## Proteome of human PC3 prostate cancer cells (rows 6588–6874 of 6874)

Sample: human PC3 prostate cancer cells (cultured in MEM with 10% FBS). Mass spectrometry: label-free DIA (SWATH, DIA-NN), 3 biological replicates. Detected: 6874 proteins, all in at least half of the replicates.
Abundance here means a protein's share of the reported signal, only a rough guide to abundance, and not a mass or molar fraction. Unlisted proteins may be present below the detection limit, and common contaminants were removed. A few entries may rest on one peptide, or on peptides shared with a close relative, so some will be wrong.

| rank | gene name | accession | name | amount (ppm) | seen in |
| --- | --- | --- | --- | --- | --- |
| 6588 | MED6 | O75586 | Mediator of RNA polymerase II transcription subunit 6 | 5.2 | 3/3 |
| 6589 | PRELID1 | Q9Y255 | PRELI domain-containing protein 1, mitochondrial | 5.2 | 2/3 |
| 6590 | ATP7A | Q04656 | Copper-transporting ATPase 1 | 5.2 | 3/3 |
| 6591 | SNX18 | Q96RF0 | Sorting nexin-18 | 5.2 | 3/3 |
| 6592 | SUFU | Q9UMX1 | Suppressor of fused homolog | 5.2 | 3/3 |
| 6593 | SCYL3 | Q8IZE3 | Protein-associating with the carboxyl-terminal domain of ezrin | 5.2 | 3/3 |
| 6594 | TNFAIP8 | O95379 | Tumor necrosis factor alpha-induced protein 8 | 5.1 | 3/3 |
| 6595 | HOMER1 | Q86YM7 | Homer protein homolog 1 | 5.1 | 3/3 |
| 6596 | RPF1 | Q9H9Y2 | Ribosome production factor 1 | 5.1 | 2/3 |
| 6597 | ACTMAP | Q5BKX5 | Actin maturation protease | 5.1 | 3/3 |
| 6598 | DCUN1D3 | Q8IWE4 | DCN1-like protein 3 | 5.1 | 2/3 |
| 6599 | PBX2 | P40425 | Pre-B-cell leukemia transcription factor 2 | 5.1 | 3/3 |
| 6600 | ICA1 | Q05084 | Islet cell autoantigen 1 | 5.1 | 3/3 |
| 6601 | NTAN1 | Q96AB6 | Protein N-terminal asparagine amidohydrolase | 5.1 | 2/3 |
| 6602 | TMC4 | Q7Z404 | Voltage-gated chloride channel TMC4 | 5 | 3/3 |
| 6603 | DTWD2 | Q8NBA8 | tRNA-uridine aminocarboxypropyltransferase 2 | 5 | 3/3 |
| 6604 | DPH6 | Q7L8W6 | Diphthine--ammonia ligase | 5 | 2/3 |
| 6605 | RFX5 | P48382 | DNA-binding protein RFX5 | 5 | 2/3 |
| 6606 | RIMOC1 | A6NDU8 | RAB7A-interacting MON1-CCZ1 complex subunit 1 | 5 | 3/3 |
| 6607 | CPNE2 | Q96FN4 | Copine-2 | 5 | 3/3 |
| 6608 | HERC5 | Q9UII4 | E3 ISG15--protein ligase HERC5 | 5 | 2/3 |
| 6609 | ETV6 | P41212 | Transcription factor ETV6 | 5 | 3/3 |
| 6610 | SLC2A6 | Q9UGQ3 | Solute carrier family 2, facilitated glucose transporter member 6 | 4.9 | 2/3 |
| 6611 | CACTIN | Q8WUQ7 | Splicing factor Cactin | 4.9 | 3/3 |
| 6612 | ERO1B | Q86YB8 | ERO1-like protein beta | 4.9 | 2/3 |
| 6613 | RNFT1 | Q5M7Z0 | E3 ubiquitin-protein ligase RNFT1 | 4.9 | 3/3 |
| 6614 | MAST3 | O60307 | Microtubule-associated serine/threonine-protein kinase 3 | 4.9 | 2/3 |
| 6615 | INO80E | Q8NBZ0 | INO80 complex subunit E | 4.9 | 2/3 |
| 6616 | B3GALT1 | Q9Y5Z6 | Beta-1,3-galactosyltransferase 1 | 4.9 | 3/3 |
| 6617 | INO80 | Q9ULG1 | Chromatin-remodeling ATPase INO80 | 4.9 | 2/3 |
| 6618 | NCBP2AS2 | Q69YL0 | Protein NCBP2AS2 | 4.9 | 2/3 |
| 6619 | MED26 | O95402 | Mediator of RNA polymerase II transcription subunit 26 | 4.9 | 3/3 |
| 6620 | ULK3 | Q6PHR2 | Serine/threonine-protein kinase ULK3 | 4.9 | 3/3 |
| 6621 | VPS37A | Q8NEZ2 | Vacuolar protein sorting-associated protein 37A | 4.8 | 2/3 |
| 6622 | ERI1 | Q8IV48 | 3'-5' exoribonuclease 1 | 4.8 | 2/3 |
| 6623 | HOMER2 | Q9NSB8 | Homer protein homolog 2 | 4.8 | 2/3 |
| 6624 | SEL1L3 | Q68CR1 | Protein sel-1 homolog 3 | 4.8 | 2/3 |
| 6625 | MAPK7 | Q13164 | Mitogen-activated protein kinase 7 | 4.8 | 3/3 |
| 6626 | HSPBAP1 | Q96EW2 | HSPB1-associated protein 1 | 4.8 | 3/3 |
| 6627 | LRRC41 | Q15345 | Leucine-rich repeat-containing protein 41 | 4.7 | 2/3 |
| 6628 | DXO | O77932 | Decapping and exoribonuclease protein | 4.7 | 2/3 |
| 6629 | SLC39A9 | Q9NUM3 | Zinc transporter ZIP9 | 4.7 | 3/3 |
| 6630 | XPR1 | Q9UBH6 | Solute carrier family 53 member 1 | 4.7 | 2/3 |
| 6631 | LYN | P07948 | Tyrosine-protein kinase Lyn | 4.7 | 2/3 |
| 6632 | NEDD4 | P46934 | E3 ubiquitin-protein ligase NEDD4 | 4.7 | 3/3 |
| 6633 | ZFC3H1 | O60293 | Zinc finger C3H1 domain-containing protein | 4.7 | 3/3 |
| 6634 | MRFAP1 | Q9Y605 | MORF4 family-associated protein 1 | 4.7 | 3/3 |
| 6635 | MAGI1 | Q96QZ7 | Membrane-associated guanylate kinase, WW and PDZ domain-containing protein 1 | 4.7 | 2/3 |
| 6636 | C1GALT1C1 | Q96EU7 | C1GALT1-specific chaperone 1 | 4.7 | 3/3 |
| 6637 | DAB2 | P98082 | Disabled homolog 2 | 4.7 | 3/3 |
| 6638 | KDM3A | Q9Y4C1 | Lysine-specific demethylase 3A | 4.7 | 3/3 |
| 6639 | DUSP11 | O75319 | RNA/RNP complex-1-interacting phosphatase | 4.7 | 3/3 |
| 6640 | LZTR1 | Q8N653 | Leucine-zipper-like transcriptional regulator 1 | 4.6 | 3/3 |
| 6641 | DMAC2 | Q9NW81 | Distal membrane-arm assembly complex protein 2 | 4.6 | 3/3 |
| 6642 | RSRC1 | Q96IZ7 | Serine/Arginine-related protein 53 | 4.6 | 3/3 |
| 6643 | RAVER2 | Q9HCJ3 | Ribonucleoprotein PTB-binding 2 | 4.6 | 3/3 |
| 6644 | NHLRC3 | Q5JS37 | NHL repeat-containing protein 3 | 4.6 | 2/3 |
| 6645 | PRR12 | Q9ULL5 | Proline-rich protein 12 | 4.6 | 3/3 |
| 6646 | ZBTB4 | Q9P1Z0 | Zinc finger and BTB domain-containing protein 4 | 4.6 | 3/3 |
| 6647 | PSEN2 | P49810 | Presenilin-2 | 4.6 | 3/3 |
| 6648 | TMEM259 | Q4ZIN3 | Membralin | 4.6 | 2/3 |
| 6649 | C1orf174 | Q8IYL3 | UPF0688 protein C1orf174 | 4.6 | 3/3 |
| 6650 | CD82 | P27701 | CD82 antigen | 4.6 | 2/3 |
| 6651 | CCDC85C | A6NKD9 | Coiled-coil domain-containing protein 85C | 4.6 | 2/3 |
| 6652 | TYW1 | Q9NV66 | S-adenosyl-L-methionine-dependent tRNA 4-demethylwyosine synthase TYW1 | 4.5 | 2/3 |
| 6653 | ARHGEF10L | Q9HCE6 | Rho guanine nucleotide exchange factor 10-like protein | 4.5 | 3/3 |
| 6654 | METTL8 | Q9H825 | tRNA N(3)-cytidine methyltransferase METTL8, mitochondrial | 4.5 | 2/3 |
| 6655 | FLCN | Q8NFG4 | Folliculin | 4.5 | 2/3 |
| 6656 | CEP350 | Q5VT06 | Centrosome-associated protein 350 | 4.5 | 2/3 |
| 6657 | LIPT2 | A6NK58 | Octanoyl-[acyl-carrier-protein]:protein N-octanoyltransferase LIPT2, mitochondrial | 4.5 | 3/3 |
| 6658 | STEAP4 | Q687X5 | Metalloreductase STEAP4 | 4.5 | 2/3 |
| 6659 | CLK4 | Q9HAZ1 | Dual specificity protein kinase CLK4 | 4.5 | 2/3 |
| 6660 | IBTK | Q9P2D0 | Inhibitor of Bruton tyrosine kinase | 4.5 | 3/3 |
| 6661 | ITGB5 | P18084 | Integrin beta-5 | 4.5 | 3/3 |
| 6662 | RAD51AP1 | Q96B01 | RAD51-associated protein 1 | 4.5 | 3/3 |
| 6663 | GATAD1 | Q8WUU5 | GATA zinc finger domain-containing protein 1 | 4.4 | 3/3 |
| 6664 | PLXNA2 | O75051 | Plexin-A2 | 4.4 | 2/3 |
| 6665 | MCRIP2 | Q9BUT9 | MAPK regulated corepressor interacting protein 2 | 4.4 | 2/3 |
| 6666 | ZKSCAN1 | P17029 | Zinc finger protein with KRAB and SCAN domains 1 | 4.4 | 3/3 |
| 6667 | DYNC2LI1 | Q8TCX1 | Cytoplasmic dynein 2 light intermediate chain 1 | 4.4 | 2/3 |
| 6668 | C11orf52 | Q96A22 | Uncharacterized protein C11orf52 | 4.4 | 2/3 |
| 6669 | ITGB8 | P26012 | Integrin beta-8 | 4.4 | 2/3 |
| 6670 | ZFY/ZFX | P08048 | Zinc finger Y-chromosomal protein | 4.4 | 3/3 |
| 6671 | TDRD3 | Q9H7E2 | Tudor domain-containing protein 3 | 4.4 | 2/3 |
| 6672 | FAM76B | Q5HYJ3 | Protein FAM76B | 4.4 | 3/3 |
| 6673 | MPP2 | Q14168 | MAGUK p55 subfamily member 2 | 4.4 | 2/3 |
| 6674 | CCDC97 | Q96F63 | Coiled-coil domain-containing protein 97 | 4.4 | 2/3 |
| 6675 | MAPK12 | P53778 | Mitogen-activated protein kinase 12 | 4.3 | 2/3 |
| 6676 | FARP2 | O94887 | FERM, ARHGEF and pleckstrin domain-containing protein 2 | 4.3 | 3/3 |
| 6677 | MAD2L1BP | Q15013 | MAD2L1-binding protein | 4.3 | 2/3 |
| 6678 | LYRM1 | O43325 | LYR motif-containing protein 1 | 4.3 | 2/3 |
| 6679 | AVEN | Q9NQS1 | Cell death regulator Aven | 4.3 | 3/3 |
| 6680 | SMC5 | Q8IY18 | Structural maintenance of chromosomes protein 5 | 4.3 | 3/3 |
| 6681 | RSAD1 | Q9HA92 | Radical S-adenosyl methionine domain-containing protein 1, mitochondrial | 4.3 | 2/3 |
| 6682 | SDC1 | P18827 | Syndecan-1 | 4.3 | 2/3 |
| 6683 | PDE4D | Q08499 | 3',5'-cyclic-AMP phosphodiesterase 4D | 4.2 | 3/3 |
| 6684 | RNF185 | Q96GF1 | E3 ubiquitin-protein ligase RNF185 | 4.2 | 3/3 |
| 6685 | GSE1 | Q14687 | Genetic suppressor element 1 | 4.2 | 3/3 |
| 6686 | CD99 | P14209 | CD99 antigen | 4.2 | 3/3 |
| 6687 | IFFO2 | Q5TF58 | Intermediate filament family orphan 2 | 4.2 | 2/3 |
| 6688 | ANKRD49 | Q8WVL7 | Ankyrin repeat domain-containing protein 49 | 4.2 | 3/3 |
| 6689 | CEP104 | O60308 | Centrosomal protein of 104 kDa | 4.2 | 3/3 |
| 6690 | FAM118A | Q9NWS6 | Protein FAM118A | 4.2 | 3/3 |
| 6691 | OTUD5 | Q96G74 | OTU domain-containing protein 5 | 4.2 | 2/3 |
| 6692 | RB1CC1 | Q8TDY2 | RB1-inducible coiled-coil protein 1 | 4.2 | 2/3 |
| 6693 | CEMIP | Q8WUJ3 | Cell migration-inducing and hyaluronan-binding protein | 4.2 | 3/3 |
| 6694 | PI3 | P19957 | Elafin | 4.2 | 3/3 |
| 6695 | HYPK | Q9NX55 | Huntingtin-interacting protein K | 4.2 | 2/3 |
| 6696 | KDM4A | O75164 | Lysine-specific demethylase 4A | 4.1 | 3/3 |
| 6697 | PRKCH | P24723 | Protein kinase C eta type | 4.1 | 3/3 |
| 6698 | ACTR6 | Q9GZN1 | Actin-related protein 6 | 4.1 | 2/3 |
| 6699 | RAD17 | O75943 | Cell cycle checkpoint protein RAD17 | 4.1 | 3/3 |
| 6700 | MIGA2 | Q7L4E1 | Mitoguardin 2 | 4.1 | 2/3 |
| 6701 | GMIP | Q9P107 | GEM-interacting protein | 4.1 | 3/3 |
| 6702 | SAP30 | O75446 | Histone deacetylase complex subunit SAP30 | 4.1 | 2/3 |
| 6703 | UBL3 | O95164 | Ubiquitin-like protein 3 | 4.1 | 2/3 |
| 6704 | RASSF7 | Q02833 | Ras association domain-containing protein 7 | 4.1 | 3/3 |
| 6705 | ASXL2 | Q76L83 | Putative Polycomb group protein ASXL2 | 4.1 | 3/3 |
| 6706 | MTRFR | Q9H3J6 | Mitochondrial translation release factor in rescue | 4.1 | 2/3 |
| 6707 | UGCG | Q16739 | Ceramide glucosyltransferase | 4 | 2/3 |
| 6708 | WDR41 | Q9HAD4 | WD repeat-containing protein 41 | 4 | 2/3 |
| 6709 | SPPL2A | Q8TCT8 | Signal peptide peptidase-like 2A | 4 | 3/3 |
| 6710 | C19orf47 | Q8N9M1 | Uncharacterized protein C19orf47 | 4 | 3/3 |
| 6711 | SLC39A1 | Q9NY26 | Zinc transporter ZIP1 | 4 | 3/3 |
| 6712 | NABP1 | Q96AH0 | SOSS complex subunit B2 | 4 | 3/3 |
| 6713 | KIRREL1 | Q96J84 | Kin of IRRE-like protein 1 | 4 | 3/3 |
| 6714 | MUTYH | Q9UIF7 | Adenine DNA glycosylase | 3.9 | 2/3 |
| 6715 | HACE1 | Q8IYU2 | E3 ubiquitin-protein ligase HACE1 | 3.9 | 3/3 |
| 6716 | SGSM3 | Q96HU1 | Small G protein signaling modulator 3 | 3.9 | 2/3 |
| 6717 | TRAF7 | Q6Q0C0 | E3 ubiquitin-protein ligase TRAF7 | 3.9 | 2/3 |
| 6718 | FBXO45 | P0C2W1 | F-box/SPRY domain-containing protein 1 | 3.9 | 3/3 |
| 6719 | RILP | Q96NA2 | Rab-interacting lysosomal protein | 3.9 | 2/3 |
| 6720 | ZNF830 | Q96NB3 | Zinc finger protein 830 | 3.9 | 3/3 |
| 6721 | CDC25C | P30307 | M-phase inducer phosphatase 3 | 3.9 | 3/3 |
| 6722 | NCCRP1 | Q6ZVX7 | F-box only protein 50 | 3.9 | 2/3 |
| 6723 | SNX24 | Q9Y343 | Sorting nexin-24 | 3.8 | 3/3 |
| 6724 | NUP42 | O15504 | Nucleoporin NUP42 | 3.8 | 2/3 |
| 6725 | SELENOM | Q8WWX9 | Selenoprotein M | 3.8 | 3/3 |
| 6726 | PON1 | P27169 | Serum paraoxonase/arylesterase 1 | 3.8 | 2/3 |
| 6727 | ATP5PF | P18859 | ATP synthase peripheral stalk subunit F6, mitochondrial | 3.8 | 2/3 |
| 6728 | PSMG4 | Q5JS54 | Proteasome assembly chaperone 4 | 3.8 | 2/3 |
| 6729 | SH2D3A | Q9BRG2 | SH2 domain-containing protein 3A | 3.8 | 2/3 |
| 6730 | SLC19A2 | O60779 | Thiamine transporter 1 | 3.8 | 2/3 |
| 6731 | TTC7A | Q9ULT0 | Tetratricopeptide repeat protein 7A | 3.8 | 2/3 |
| 6732 | NDST2 | P52849 | Bifunctional heparan sulfate N-deacetylase/N-sulfotransferase 2 | 3.8 | 3/3 |
| 6733 | RAP1GAP | P47736 | Rap1 GTPase-activating protein 1 | 3.8 | 3/3 |
| 6734 | RSL24D1 | Q9UHA3 | Probable ribosome biogenesis protein RLP24 | 3.7 | 2/3 |
| 6735 | DCP2 | Q8IU60 | m7GpppN-mRNA hydrolase | 3.7 | 3/3 |
| 6736 | IL1RAP | Q9NPH3 | Interleukin-1 receptor accessory protein | 3.7 | 3/3 |
| 6737 | TADA2B | Q86TJ2 | Transcriptional adapter 2-beta | 3.7 | 3/3 |
| 6738 | ZNHIT6 | Q9NWK9 | Box C/D snoRNA protein 1 | 3.7 | 2/3 |
| 6739 | RGP1 | Q92546 | RAB6A-GEF complex partner protein 2 | 3.7 | 3/3 |
| 6740 | RC3H2 | Q9HBD1 | Roquin-2 | 3.7 | 3/3 |
| 6741 | CTCF | P49711 | Transcriptional repressor CTCF | 3.6 | 3/3 |
| 6742 | NTAQ1 | Q96HA8 | Protein N-terminal glutamine amidohydrolase | 3.6 | 2/3 |
| 6743 | ATAT1 | Q5SQI0 | Alpha-tubulin N-acetyltransferase 1 | 3.6 | 2/3 |
| 6744 | ZNF384 | Q8TF68 | Zinc finger protein 384 | 3.6 | 3/3 |
| 6745 | TMOD2 | Q9NZR1 | Tropomodulin-2 | 3.6 | 2/3 |
| 6746 | ERCC1 | P07992 | DNA excision repair protein ERCC-1 | 3.6 | 2/3 |
| 6747 | CYBRD1 | Q53TN4 | Plasma membrane ascorbate-dependent reductase CYBRD1 | 3.6 | 2/3 |
| 6748 | ACP3 | P15309 | Prostatic acid phosphatase | 3.6 | 2/3 |
| 6749 | FOXA1 | P55317 | Hepatocyte nuclear factor 3-alpha | 3.6 | 2/3 |
| 6750 | MAP3K5 | Q99683 | Mitogen-activated protein kinase kinase kinase 5 | 3.6 | 3/3 |
| 6751 | SAPCD2 | Q86UD0 | Suppressor APC domain-containing protein 2 | 3.6 | 2/3 |
| 6752 | SLC29A3 | Q9BZD2 | Equilibrative nucleoside transporter 3 | 3.5 | 3/3 |
| 6753 | LRIF1 | Q5T3J3 | Ligand-dependent nuclear receptor-interacting factor 1 | 3.5 | 2/3 |
| 6754 | ESRRB/ESRRA | O95718 | Steroid hormone receptor ERR2 | 3.5 | 3/3 |
| 6755 | SYNPO | Q8N3V7 | Synaptopodin | 3.5 | 2/3 |
| 6756 | HDDC3 | Q8N4P3 | Guanosine-3',5'-bis(diphosphate) 3'-pyrophosphohydrolase MESH1 | 3.5 | 2/3 |
| 6757 | ARHGEF10 | O15013 | Rho guanine nucleotide exchange factor 10 | 3.5 | 2/3 |
| 6758 | DOLK | Q9UPQ8 | Dolichol kinase | 3.4 | 2/3 |
| 6759 | SEC14L1 | Q92503 | SEC14-like protein 1 | 3.4 | 2/3 |
| 6760 | HYI | Q5T013 | Putative hydroxypyruvate isomerase | 3.4 | 3/3 |
| 6761 | COMMD8 | Q9NX08 | COMM domain-containing protein 8 | 3.4 | 3/3 |
| 6762 | PARD6A | Q9NPB6 | Partitioning defective 6 homolog alpha | 3.4 | 3/3 |
| 6763 | NIPAL3 | Q6P499 | NIPA-like protein 3 | 3.4 | 3/3 |
| 6764 | DNAJC25 | Q9H1X3 | DnaJ homolog subfamily C member 25 | 3.3 | 2/3 |
| 6765 | RAB20 | Q9NX57 | Ras-related protein Rab-20 | 3.3 | 2/3 |
| 6766 | SULT1C2 | O00338 | Sulfotransferase 1C2 | 3.3 | 3/3 |
| 6767 | ZFYVE9 | O95405 | Zinc finger FYVE domain-containing protein 9 | 3.3 | 2/3 |
| 6768 | TOPBP1 | Q92547 | DNA topoisomerase 2-binding protein 1 | 3.3 | 3/3 |
| 6769 | IRF6 | O14896 | Interferon regulatory factor 6 | 3.3 | 3/3 |
| 6770 | NID1 | P14543 | Nidogen-1 | 3.3 | 2/3 |
| 6771 | MED8 | Q96G25 | Mediator of RNA polymerase II transcription subunit 8 | 3.3 | 2/3 |
| 6772 | BRMS1 | Q9HCU9 | Breast cancer metastasis-suppressor 1 | 3.3 | 2/3 |
| 6773 | TTC3 | P53804 | E3 ubiquitin-protein ligase TTC3 | 3.2 | 3/3 |
| 6774 | FAIM | Q9NVQ4 | Fas apoptotic inhibitory molecule 1 | 3.2 | 3/3 |
| 6775 | FKBP7 | Q9Y680 | Peptidyl-prolyl cis-trans isomerase FKBP7 | 3.2 | 3/3 |
| 6776 | IFT56 | A0AVF1 | Intraflagellar transport protein 56 | 3.2 | 3/3 |
| 6777 | SLC35D1 | Q9NTN3 | Nucleotide sugar transporter SLC35D1 | 3.2 | 3/3 |
| 6778 | ZFAND6 | Q6FIF0 | AN1-type zinc finger protein 6 | 3.2 | 2/3 |
| 6779 | ZNF316 | A6NFI3 | Zinc finger protein 316 | 3.2 | 3/3 |
| 6780 | PLEKHH3 | Q7Z736 | Pleckstrin homology domain-containing family H member 3 | 3.1 | 3/3 |
| 6781 | IFNGR1 | P15260 | Interferon gamma receptor 1 | 3.1 | 3/3 |
| 6782 | CEP43 | O95684 | Centrosomal protein 43 | 3 | 2/3 |
| 6783 | SURF1 | Q15526 | Surfeit locus protein 1 | 3 | 2/3 |
| 6784 | ATF7 | P17544 | Cyclic AMP-dependent transcription factor ATF-7 | 3 | 2/3 |
| 6785 | ADH7 | P40394 | All-trans-retinol dehydrogenase [NAD(+)] ADH7 | 3 | 3/3 |
| 6786 | MPLKIP | Q8TAP9 | M-phase-specific PLK1-interacting protein | 3 | 2/3 |
| 6787 | KDM8 | Q8N371 | Bifunctional peptidase and arginyl-hydroxylase JMJD5 | 3 | 2/3 |
| 6788 | STN1 | Q9H668 | CST complex subunit STN1 | 3 | 2/3 |
| 6789 | NEURL4 | Q96JN8 | Neuralized-like protein 4 | 3 | 3/3 |
| 6790 | CRIM1 | Q9NZV1 | Cysteine-rich motor neuron 1 protein | 3 | 2/3 |
| 6791 | SENP2 | Q9HC62 | Sentrin-specific protease 2 | 2.9 | 3/3 |
| 6792 | BTD | P43251 | Biotinidase | 2.9 | 2/3 |
| 6793 | ORC1 | Q13415 | Origin recognition complex subunit 1 | 2.9 | 2/3 |
| 6794 | PSMC3IP | Q9P2W1 | Homologous-pairing protein 2 homolog | 2.9 | 2/3 |
| 6795 | IFT140 | Q96RY7 | Intraflagellar transport protein 140 homolog | 2.9 | 3/3 |
| 6796 | FBXL15 | Q9H469 | F-box/LRR-repeat protein 15 | 2.8 | 3/3 |
| 6797 | TMCO3 | Q6UWJ1 | Transmembrane and coiled-coil domain-containing protein 3 | 2.8 | 2/3 |
| 6798 | CASZ1 | Q86V15 | Zinc finger protein castor homolog 1 | 2.8 | 2/3 |
| 6799 | RIT1 | Q92963 | GTP-binding protein Rit1 | 2.8 | 2/3 |
| 6800 | ENTR1 | Q96C92 | Endosome-associated-trafficking regulator 1 | 2.8 | 3/3 |
| 6801 | CHSY1 | Q86X52 | Chondroitin sulfate synthase 1 | 2.8 | 2/3 |
| 6802 | FAM185A | Q8N0U4 | Protein FAM185A | 2.8 | 2/3 |
| 6803 | RREB1 | Q92766 | Ras-responsive element-binding protein 1 | 2.8 | 2/3 |
| 6804 | B3GNT2 | Q9NY97 | N-acetyllactosaminide beta-1,3-N-acetylglucosaminyltransferase 2 | 2.7 | 2/3 |
| 6805 | ZNF654 | Q8IZM8 | Zinc finger protein 654 | 2.7 | 3/3 |
| 6806 | CENPP | Q6IPU0 | Centromere protein P | 2.7 | 2/3 |
| 6807 | PRPF40B | Q6NWY9 | Pre-mRNA-processing factor 40 homolog B | 2.7 | 3/3 |
| 6808 | SELENOS | Q9BQE4 | Selenoprotein S | 2.7 | 2/3 |
| 6809 | TENT2 | Q6PIY7 | Poly(A) RNA polymerase GLD2 | 2.6 | 2/3 |
| 6810 | TWNK | Q96RR1 | Twinkle mtDNA helicase | 2.6 | 2/3 |
| 6811 | TSPAN9 | O75954 | Tetraspanin-9 | 2.6 | 2/3 |
| 6812 | POLI | Q9UNA4 | DNA polymerase iota | 2.6 | 2/3 |
| 6813 | SP1 | P08047 | Transcription factor Sp1 | 2.6 | 2/3 |
| 6814 | MYO9A | B2RTY4 | Unconventional myosin-IXa | 2.6 | 3/3 |
| 6815 | LYRM2 | Q9NU23 | LYR motif-containing protein 2 | 2.6 | 2/3 |
| 6816 | NHEJ1 | Q9H9Q4 | Non-homologous end-joining factor 1 | 2.6 | 2/3 |
| 6817 | ZBTB43 | O43298 | Zinc finger and BTB domain-containing protein 43 | 2.6 | 2/3 |
| 6818 | GUCY1A1 | Q02108 | Guanylate cyclase soluble subunit alpha-1 | 2.6 | 3/3 |
| 6819 | ELF2 | Q15723 | ETS-related transcription factor Elf-2 | 2.6 | 2/3 |
| 6820 | DIS3L | Q8TF46 | DIS3-like exonuclease 1 | 2.5 | 2/3 |
| 6821 | CDK11A | Q9UQ88 | Cyclin-dependent kinase 11A | 2.4 | 2/3 |
| 6822 | MID1IP1 | Q9NPA3 | Mid1-interacting protein 1 | 2.4 | 2/3 |
| 6823 | HTRA1 | Q92743 | Serine protease HTRA1 | 2.4 | 3/3 |
| 6824 | RAPGEF1 | Q13905 | Rap guanine nucleotide exchange factor 1 | 2.4 | 2/3 |
| 6825 | LYSMD1 | Q96S90 | LysM and putative peptidoglycan-binding domain-containing protein 1 | 2.3 | 2/3 |
| 6826 | FOSL2 | P15408 | Fos-related antigen 2 | 2.3 | 2/3 |
| 6827 | DSEL | Q8IZU8 | Dermatan-sulfate epimerase-like protein | 2.2 | 3/3 |
| 6828 | SLC25A35 | Q3KQZ1 | Solute carrier family 25 member 35 | 2.2 | 2/3 |
| 6829 | TGFBR1 | P36897 | TGF-beta receptor type-1 | 2.2 | 2/3 |
| 6830 | ZBED1 | O96006 | E3 SUMO-protein ligase ZBED1 | 2.2 | 2/3 |
| 6831 | CPE | P16870 | Carboxypeptidase E | 2.2 | 2/3 |
| 6832 | P3H3 | Q8IVL6 | Prolyl 3-hydroxylase 3 | 2.2 | 2/3 |
| 6833 | SMIM26 | A0A096LP01 | Small integral membrane protein 26 | 2.2 | 3/3 |
| 6834 | KIAA0513 | O60268 | Uncharacterized protein KIAA0513 | 2.2 | 2/3 |
| 6835 | BRD1 | O95696 | Bromodomain-containing protein 1 | 2.2 | 3/3 |
| 6836 | PJA2 | O43164 | E3 ubiquitin-protein ligase Praja-2 | 2.2 | 3/3 |
| 6837 | MT-ATP8 | P03928 | ATP synthase F(0) complex subunit 8 | 2.2 | 2/3 |
| 6838 | MIF4GD | A9UHW6 | MIF4G domain-containing protein | 2.1 | 3/3 |
| 6839 | ZMYND11 | Q15326 | Zinc finger MYND domain-containing protein 11 | 2.1 | 2/3 |
| 6840 | ZFP62 | Q8NB50 | Zinc finger protein 62 homolog | 2.1 | 2/3 |
| 6841 | ELF1 | P32519 | ETS-related transcription factor Elf-1 | 2 | 2/3 |
| 6842 | SNX16 | P57768 | Sorting nexin-16 | 2 | 2/3 |
| 6843 | BBS7 | Q8IWZ6 | BBSome complex member BBS7 | 2 | 2/3 |
| 6844 | CLN8 | Q9UBY8 | Protein CLN8 | 2 | 2/3 |
| 6845 | RNPC3 | Q96LT9 | RNA-binding region-containing protein 3 | 2 | 2/3 |
| 6846 | WDR19 | Q8NEZ3 | WD repeat-containing protein 19 | 1.9 | 2/3 |
| 6847 | SMC1B | Q8NDV3 | Structural maintenance of chromosomes protein 1B | 1.9 | 2/3 |
| 6848 | GPR108 | Q9NPR9 | Protein GPR108 | 1.9 | 2/3 |
| 6849 | SLC25A28 | Q96A46 | Mitoferrin-2 | 1.8 | 2/3 |
| 6850 | C6orf89 | Q6UWU4 | Bombesin receptor-activated protein C6orf89 | 1.8 | 2/3 |
| 6851 | TEAD3 | Q99594 | Transcriptional enhancer factor TEF-5 | 1.8 | 2/3 |
| 6852 | NUFIP1 | Q9UHK0 | FMR1-interacting protein NUFIP1 | 1.8 | 2/3 |
| 6853 | TLCD1 | Q96CP7 | TLC domain-containing protein 1 | 1.8 | 2/3 |
| 6854 | MT-CO3 | P00414 | Cytochrome c oxidase subunit 3 | 1.8 | 2/3 |
| 6855 | ZNF121 | P58317 | Zinc finger protein 121 | 1.7 | 2/3 |
| 6856 | GGT7 | Q9UJ14 | Glutathione hydrolase 7 | 1.7 | 2/3 |
| 6857 | CHAF1A | Q13111 | Chromatin assembly factor 1 subunit A | 1.7 | 2/3 |
| 6858 | SP3 | Q02447 | Transcription factor Sp3 | 1.7 | 2/3 |
| 6859 | SEPTIN3 | Q9UH03 | Neuronal-specific septin-3 | 1.6 | 2/3 |
| 6860 | SPHK2 | Q9NRA0 | Sphingosine kinase 2 | 1.6 | 3/3 |
| 6861 | PDSS1 | Q5T2R2 | All trans-polyprenyl-diphosphate synthase PDSS1 | 1.6 | 2/3 |
| 6862 | TASOR2 | Q5VWN6 | Protein TASOR 2 | 1.6 | 2/3 |
| 6863 | AGTPBP1 | Q9UPW5 | Cytosolic carboxypeptidase 1 | 1.5 | 2/3 |
| 6864 | SULT1A3/SULT1A4 | P0DMM9 | Sulfotransferase 1A3 | 1.5 | 3/3 |
| 6865 | TRPC4/TRPC5 | Q9UBN4 | Short transient receptor potential channel 4 | 1.5 | 2/3 |
| 6866 | STC2 | O76061 | Stanniocalcin-2 | 1.4 | 2/3 |
| 6867 | SH3YL1 | Q96HL8 | SH3 domain-containing YSC84-like protein 1 | 1.4 | 2/3 |
| 6868 | EPHX4 | Q8IUS5 | Epoxide hydrolase 4 | 1.3 | 2/3 |
| 6869 | C6orf136 | Q5SQH8 | Uncharacterized protein C6orf136 | 1.3 | 3/3 |
| 6870 | SLC36A1 | Q7Z2H8 | Proton-coupled amino acid transporter 1 | 1.3 | 3/3 |
| 6871 | SLC25A38 | Q96DW6 | Mitochondrial glycine transporter | 1.3 | 3/3 |
| 6872 | CNNM2 | Q9H8M5 | Metal transporter CNNM2 | 1.2 | 2/3 |
| 6873 | METAP1D | Q6UB28 | Methionine aminopeptidase 1D, mitochondrial | 1.2 | 2/3 |
| 6874 | SPATA33 | Q96N06 | Spermatogenesis-associated protein 33 | 1 | 2/3 |